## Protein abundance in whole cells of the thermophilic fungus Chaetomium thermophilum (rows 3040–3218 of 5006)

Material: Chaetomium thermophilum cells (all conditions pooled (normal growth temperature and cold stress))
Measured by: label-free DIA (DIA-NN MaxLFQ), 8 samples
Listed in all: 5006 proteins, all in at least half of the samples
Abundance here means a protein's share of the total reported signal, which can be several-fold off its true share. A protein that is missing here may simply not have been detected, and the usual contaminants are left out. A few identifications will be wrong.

3040. Protein phosphatase methylesterase 1 (CTHT_0053880)	20 ppm
3041. Ribosome assembly protein 4 (CTHT_0055700)	20 ppm
3042. BAH domain-containing protein (CTHT_0057400)	20 ppm
3043. Nuclear distribution protein nudE-like protein (CTHT_0021680)	20 ppm
3044. Putative pre-mRNA splicing protein (CTHT_0027480)	20 ppm
3045. ATP synthase subunit K, mitochondrial (CTHT_0036790)	20 ppm
3046. Uncharacterized protein (CTHT_0004290)	20 ppm
3047. DUF1749-domain-containing protein (CTHT_0024570)	20 ppm
3048. Derlin (CTHT_0066540)	20 ppm
3049. Monooxygenase-like protein (CTHT_0073970)	20 ppm
3050. P-type Ca(2+) transporter (CTHT_0056630)	20 ppm
3051. Uncharacterized protein (CTHT_0073620)	20 ppm
3052. Methyltransferase domain-containing protein (CTHT_0068510)	20 ppm
3053. HPt domain-containing protein (CTHT_0013690)	20 ppm
3054. Brix domain-containing protein (CTHT_0023330)	20 ppm
3055. Fcf2 pre-rRNA processing C-terminal domain-containing protein (CTHT_0022510)	20 ppm
3056. Uncharacterized protein (CTHT_0072880)	20 ppm
3057. SURF1-like protein (CTHT_0013070)	20 ppm
3058. Dimethyladenosine transferase (DIM1)	20 ppm
3059. LEM-like domain-containing protein (CTHT_0059670)	20 ppm
3060. 75k gamma secalin (CTHT_0066480)	20 ppm
3061. Mediator of RNA polymerase II transcription subunit 5 (MED5)	20 ppm
3062. Uncharacterized protein (CTHT_0028990)	20 ppm
3063. Copper transport protein (CTHT_0003850)	20 ppm
3064. Uncharacterized protein (CTHT_0062840)	20 ppm
3065. DNA-directed DNA polymerase (CTHT_0023440)	20 ppm
3066. FCP1 homology domain-containing protein (CTHT_0056880)	20 ppm
3067. V-type proton ATPase subunit (CTHT_0006530)	20 ppm
3068. Sorting nexin MVP1 (CTHT_0072190)	20 ppm
3069. 2-dehydropantoate 2-reductase (CTHT_0039550)	20 ppm
3070. Uncharacterized protein (CTHT_0005740)	20 ppm
3071. Inclusion body clearance protein IML2 (CTHT_0037390)	20 ppm
3072. Uncharacterized protein (CTHT_0067230)	20 ppm
3073. Polyadenylation factor subunit 2 (CTHT_0069460)	20 ppm
3074. Succinate dehydrogenase [ubiquinone] cytochrome b small subunit (CTHT_0059080)	20 ppm
3075. Uncharacterized protein (CTHT_0067380)	20 ppm
3076. Metallo-beta-lactamase domain-containing protein (CTHT_0035210)	20 ppm
3077. Rab proteins geranylgeranyltransferase (CTHT_0014290)	19 ppm
3078. Putative oxysterol binding protein (CTHT_0020700)	19 ppm
3079. Mediator of RNA polymerase II transcription subunit 8 (MED8)	19 ppm
3080. Uncharacterized protein (CTHT_0067160)	19 ppm
3081. GST N-terminal domain-containing protein (CTHT_0051910)	19 ppm
3082. Putative vps protein (CTHT_0005580)	19 ppm
3083. U3 small nucleolar ribonucleoprotein protein IMP4 (CTHT_0062900)	19 ppm
3084. ATP-dependent DNA helicase CHL1 (CTHT_0049210)	19 ppm
3085. Band 7 domain-containing protein (CTHT_0019930)	19 ppm
3086. Xylanolytic transcriptional activator regulatory domain-containing protein (CTHT_0031030)	19 ppm
3087. Phosphoglycerate mutase-like protein (CTHT_0002450)	19 ppm
3088. Pre-mRNA-splicing factor CWC2 (CTHT_0028670)	19 ppm
3089. Proteasome maturation factor UMP1 (CTHT_0039520)	19 ppm
3090. Mitochondrial import inner membrane translocase subunit TIM54 (CTHT_0034980)	19 ppm
3091. Putative mitochondrial oxaloacetate protein (CTHT_0071090)	19 ppm
3092. NTF2 domain-containing protein (CTHT_0065500)	19 ppm
3093. Acyl-CoA thioesterase-like protein (CTHT_0014910)	19 ppm
3094. Eukaryotic translation initiation factor eIF1a-like protein (CTHT_0037070)	19 ppm
3095. Pre-mRNA-splicing factor PRP46 (CTHT_0008910)	19 ppm
3096. Uncharacterized protein (CTHT_0067290)	19 ppm
3097. Mediator of RNA polymerase II transcription subunit 21 (CTHT_0029550)	19 ppm
3098. Uncharacterized protein (CTHT_0002540)	19 ppm
3099. carnosine N-methyltransferase (CTHT_0068100)	19 ppm
3100. Enhancer of polycomb-like protein (CTHT_0067730)	19 ppm
3101. Maintenance of ploidy protein mob2 (CTHT_0052780)	19 ppm
3102. DUF1348-domain-containing protein (CTHT_0014350)	19 ppm
3103. Putative sequence-specific DNA binding protein (CTHT_0022340)	19 ppm
3104. Phenylacetyl-CoA ligase-like protein (CTHT_0008210)	19 ppm
3105. GPN-loop GTPase 3 (CTHT_0009250)	19 ppm
3106. Histone deacetylase-like protein (CTHT_0004190)	19 ppm
3107. GPI transamidase component PIG-S-like protein (CTHT_0047690)	19 ppm
3108. Mitochondrial division protein 1 (CTHT_0004030)	19 ppm
3109. Inositolphosphotransferase Aur1/Ipt1 domain-containing protein (CTHT_0003890)	19 ppm
3110. Arrestin C-terminal-like domain-containing protein (CTHT_0005260)	19 ppm
3111. Uncharacterized protein (CTHT_0048240)	19 ppm
3112. PAP-associated domain-containing protein (CTHT_0032240)	19 ppm
3113. Carbonic anhydrase (CTHT_0042540)	19 ppm
3114. Dolichyl-diphosphooligosaccharide--protein glycosyltransferase subunit OST2 (CTHT_0067430)	19 ppm
3115. Catechol 1,2-dioxygenase-like protein (CTHT_0025080)	19 ppm
3116. Uncharacterized protein (CTHT_0056290)	19 ppm
3117. DNA repair protein rad9 (CTHT_0027050)	19 ppm
3118. Uncharacterized protein (CTHT_0025180)	19 ppm
3119. Yeast cell wall synthesis Kre9/Knh1-like N-terminal domain-containing protein (CTHT_0073300)	19 ppm
3120. t-SNARE coiled-coil homology domain-containing protein (CTHT_0031490)	19 ppm
3121. prephenate dehydratase (CTHT_0023050)	19 ppm
3122. AB hydrolase-1 domain-containing protein (CTHT_0068730)	19 ppm
3123. Superoxide dismutase (CTHT_0068710)	19 ppm
3124. Autophagy-related protein 13 (CTHT_0042310)	19 ppm
3125. Copper transport protein (CTHT_0071990)	19 ppm
3126. Transmembrane 9 superfamily member (CTHT_0030340)	19 ppm
3127. Sin3 binding protein (CTHT_0025370)	19 ppm
3128. Major facilitator superfamily (MFS) profile domain-containing protein (CTHT_0057310)	19 ppm
3129. Uncharacterized protein (CTHT_0015210)	19 ppm
3130. Putative dihydrodipicolinate protein (CTHT_0040680)	18 ppm
3131. N-acetyltransferase-like protein (CTHT_0014970)	18 ppm
3132. Cell morphogenesis protein (PAG1)-like protein (CTHT_0033360)	18 ppm
3133. WD40 repeat-containing protein (CTHT_0054880)	18 ppm
3134. Centrosomin N-terminal motif 1 domain-containing protein (CTHT_0049070)	18 ppm
3135. 6-phosphofructo-2-kinase 1-like protein (CTHT_0008350)	18 ppm
3136. Metallo-beta-lactamase domain-containing protein (CTHT_0026680)	18 ppm
3137. DNA replication complex GINS protein PSF1 (CTHT_0058080)	18 ppm
3138. TRIP4/RQT4 C2HC5-type zinc finger domain-containing protein (CTHT_0032110)	18 ppm
3139. non-specific serine/threonine protein kinase (CTHT_0051200)	18 ppm
3140. Transcription initiation factor TFIID subunit 12 domain-containing protein (CTHT_0016500)	18 ppm
3141. Peptidase C14 caspase domain-containing protein (CTHT_0048660)	18 ppm
3142. ER-derived vesicles protein ERV14 (CTHT_0017820)	18 ppm
3143. Acid phosphatase-like protein (CTHT_0009990)	18 ppm
3144. Uncharacterized protein (CTHT_0025840)	18 ppm
3145. Armadillo-like helical domain-containing protein (CTHT_0000950)	18 ppm
3146. Thioesterase-like protein (CTHT_0068520)	18 ppm
3147. ABC transporter domain-containing protein (CTHT_0010880)	18 ppm
3148. Putative exocyst complex component sec3 protein (CTHT_0043330)	18 ppm
3149. Sensitive to high expression protein 9, mitochondrial (CTHT_0037090)	18 ppm
3150. Uncharacterized protein (CTHT_0054110)	18 ppm
3151. Alb1-domain-containing protein (CTHT_0028880)	18 ppm
3152. Regulator of chromosome condensation-like protein (CTHT_0013880)	18 ppm
3153. PHD-type domain-containing protein (CTHT_0034950)	18 ppm
3154. Uncharacterized protein (CTHT_0055590)	18 ppm
3155. Putative spindle pole body component alp6 protein (CTHT_0063320)	18 ppm
3156. Uncharacterized protein (CTHT_0003030)	18 ppm
3157. ATP-dependent DNA helicase II subunit 1 (CTHT_0032510)	18 ppm
3158. VPS4-associated protein 1 (CTHT_0021060)	18 ppm
3159. Vacuolar protein sorting-associated protein 45 (CTHT_0023980)	18 ppm
3160. Pre-mRNA-splicing factor (CTHT_0071470)	18 ppm
3161. Uncharacterized protein (CTHT_0008050)	18 ppm
3162. Proteophosphoglycan 5 (CTHT_0023600)	18 ppm
3163. Transcription elongation factor Eaf N-terminal domain-containing protein (CTHT_0012450)	18 ppm
3164. PRKR-interacting protein 1 (CTHT_0002440)	18 ppm
3165. Type 1 phosphatases regulator (CTHT_0008740)	18 ppm
3166. Putative cleavage and polyadenylation protein (CTHT_0073250)	18 ppm
3167. Acid phosphatase-like protein (CTHT_0038450)	18 ppm
3168. rRNA methyltransferase 1, mitochondrial (CTHT_0051720)	18 ppm
3169. Putative FAD binding protein (CTHT_0047620)	18 ppm
3170. Cholestenol delta-isomerase-like protein (CTHT_0065670)	18 ppm
3171. DUF803 domain membrane protein (CTHT_0026350)	18 ppm
3172. RING-type E3 ubiquitin transferase (CTHT_0029990)	18 ppm
3173. ER membrane protein complex subunit 1 (CTHT_0014680)	18 ppm
3174. Diadenosine and diphosphoinositol polyphosphate phosphohydrolase-like protein (CTHT_0005720)	18 ppm
3175. Cell cycle control protein (CTHT_0035950)	18 ppm
3176. Uncharacterized protein (CTHT_0027170)	18 ppm
3177. Uncharacterized protein (CTHT_0032810)	18 ppm
3178. Clr5 domain-containing protein (CTHT_0000340)	18 ppm
3179. Alpha-ketoglutarate dehydrogenase subunit 4, mitochondrial (KGD4)	18 ppm
3180. Putative heat shock protein (CTHT_0005280)	18 ppm
3181. 1-phosphatidylinositol 4-kinase (CTHT_0022590)	18 ppm
3182. Uncharacterized protein (CTHT_0043870)	18 ppm
3183. Nucleolar 27S pre-rRNA processing Urb2/Npa2 C-terminal domain-containing protein (CTHT_0022950)	18 ppm
3184. Uncharacterized protein (CTHT_0029830)	18 ppm
3185. Protein phosphatase (CTHT_0060920)	18 ppm
3186. Nudix hydrolase domain-containing protein (CTHT_0040150)	17 ppm
3187. Protein YIP (CTHT_0029930)	17 ppm
3188. Rhodanese-like domain-containing protein (CTHT_0064090)	17 ppm
3189. WLM domain-containing protein (CTHT_0067320)	17 ppm
3190. AAA+ ATPase domain-containing protein (CTHT_0007730)	17 ppm
3191. Zn(2)-C6 fungal-type domain-containing protein (CTHT_0032040)	17 ppm
3192. Cyclin-like protein (CTHT_0021390)	17 ppm
3193. Transcription factor MST12 (CTHT_0024620)	17 ppm
3194. RNA helicase (CTHT_0002590)	17 ppm
3195. Uncharacterized protein (CTHT_0074150)	17 ppm
3196. Uncharacterized protein (CTHT_0029730)	17 ppm
3197. XRCC4 coiled-coil domain-containing protein (CTHT_0006040)	17 ppm
3198. Uncharacterized protein (CTHT_0058470)	17 ppm
3199. Phosphate transporter (CTHT_0019440)	17 ppm
3200. 5'-3' exoribonuclease (CTHT_0008830)	17 ppm
3201. Nuclear rim protein 1 (CTHT_0030390)	17 ppm
3202. Uncharacterized protein (CTHT_0001020)	17 ppm
3203. Mitochondrial K+-H+ exchange-related-domain-containing protein (CTHT_0039170)	17 ppm
3204. Nucleotide exchange factor SIL1 (CTHT_0009150)	17 ppm
3205. D-arabinose 1-dehydrogenase [NAD(P)+]-like protein (CTHT_0046510)	17 ppm
3206. Uncharacterized protein (CTHT_0069070)	17 ppm
3207. DUF7707 domain-containing protein (CTHT_0056530)	17 ppm
3208. OPA3-like protein (CTHT_0054020)	17 ppm
3209. Mediator of RNA polymerase II transcription subunit 11 (MED11)	17 ppm
3210. DNA 5'-3' helicase (CTHT_0002930)	17 ppm
3211. ABC transporter domain-containing protein (CTHT_0061890)	17 ppm
3212. Histone acetyltransferase ESA1 (CTHT_0039230)	17 ppm
3213. Protein kinase domain-containing protein (CTHT_0062760)	17 ppm
3214. Endoplasmic oxidoreductin-1 (CTHT_0058530)	17 ppm
3215. non-specific serine/threonine protein kinase (CTHT_0044110)	17 ppm
3216. WW domain-containing protein (CTHT_0021190)	17 ppm
3217. alpha-1,2-Mannosidase (CTHT_0060640)	17 ppm
3218. Elongation factor 1 alpha-like protein (CTHT_0044210)	17 ppm